NEDD8-conjugating enzyme Ubc12 (XP_015128548.2), Gallus gallus

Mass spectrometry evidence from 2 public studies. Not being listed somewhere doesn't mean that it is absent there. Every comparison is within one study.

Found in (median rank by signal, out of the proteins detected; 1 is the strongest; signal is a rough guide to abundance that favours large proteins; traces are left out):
DF-1 cells (Gallus gallus with Infectious bursal disease virus)	#660 of 2900 (1 study)
DF-1 cells	#710 of 2800 (1 study)
egg tooth	#700 of 1400 (1 study)
upper beak epithelium	#800 of 1500 (1 study)